# Sh2b1 SH2B adapter protein 1, Rattus norvegicus

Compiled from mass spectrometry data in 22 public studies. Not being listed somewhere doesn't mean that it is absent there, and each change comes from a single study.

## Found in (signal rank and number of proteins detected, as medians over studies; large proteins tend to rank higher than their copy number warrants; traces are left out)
• cardiomyocytes — rank 1300 of 4000 (1 study)
• INS-1E cells — rank 2600 of 10000 (1 study)
• brain — rank 1800 of 3200 (3 studies, 1700 to 3600)
• cerebral cortex — rank 2300 of 3900 (1 study)
• medial prefrontal cortex — rank 2500 of 4500 (1 study)
• primitive heart tube — rank 3200 of 7100 (1 study)
• hippocampus — rank 3000 of 6400 (4 studies, 2700 to 3600)
• trigeminal ganglion — rank 2700 of 4800 (1 study)
• frontal cortex — rank 3200 of 6700 (1 study)
• cerebellum molecular layer — rank 2800 of 5100 (1 study)
• spinal cord — rank 3200 of 6200 (3 studies, 2800 to 3600)
• cerebellar white matter — rank 3100 of 4900 (1 study)
• medial amygdala — rank 3100 of 4500 (1 study)
• heart primordium — rank 4200 of 7200 (1 study)
• cultured neuronal cells — rank 4300 of 6300 (1 study)
• heart — rank 4500 of 6700 (1 study)

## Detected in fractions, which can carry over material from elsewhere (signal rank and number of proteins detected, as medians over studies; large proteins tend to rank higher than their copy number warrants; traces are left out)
• INS-1E cells, cytoplasm — rank 1300 of 6800 (1 study)

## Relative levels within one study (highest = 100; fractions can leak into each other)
• fractions of INS-1E cells: cytoplasm 100, whole 32, membranes 9, nucleus 7

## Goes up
• membrane-enriched fraction of rat L6 myoblast cell line differentiated into myotubes; 1 day of differentiation vs undifferentiated myoblasts: 1.6x (n=3)

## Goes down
• angiotumoroids of primary rat breast tumor cells co-cultured with adipose-derived microvascular fragments in low-attachment culture vs spheroids of rat adipose-derived microvascular fragments grown in low-attachment culture; angiotumoroid (tumor cells plus microvascular fragments) vs microvascular fragment spheroid: 1.6x (n=4)

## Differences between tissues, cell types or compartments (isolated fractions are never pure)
• Rattus norvegicus INS-1E cells; cytoplasm vs total lysate: 2.1x higher (n=3)
• Rattus norvegicus INS-1E cells; membrane fraction vs total lysate: 4.5x lower (n=3)
• Rattus norvegicus INS-1E cells; nucleus vs total lysate: 4.7x lower (n=3)